# Pyruvate phosphate dikinase knockout versus parental procyclic Trypanosoma brucei: whole-cell proteome

Pyruvate phosphate dikinase (PPDK) interconverts pyruvate and phosphoenolpyruvate with the production or use of ATP. In procyclic Trypanosoma brucei it sits in the glycosome and contributes to the organelle's ATP/ADP balance. Both alleles were deleted, and whole-cell proteomes of the knockout and the parental line were compared.

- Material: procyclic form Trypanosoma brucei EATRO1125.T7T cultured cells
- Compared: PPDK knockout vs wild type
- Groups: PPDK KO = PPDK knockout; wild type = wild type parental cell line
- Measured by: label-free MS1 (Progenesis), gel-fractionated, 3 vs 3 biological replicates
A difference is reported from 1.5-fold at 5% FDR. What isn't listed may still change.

Of 2748 proteins tested, none was higher and 1 lower in “PPDK KO” than in “wild type”.

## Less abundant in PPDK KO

| id | name | factor | consistent replicates | q |
| --- | --- | --- | --- | --- |
| Tb927.11.6280:mRNA-p1 | pyruvate phosphate dikinase | 46-fold | 3/3 | 9e-05 |

PPDK falls to a trace and is the one protein to pass the strict test. This suggests that loss of this glycosomal enzyme does not trigger broad, strong remodelling of the proteome under standard culture conditions.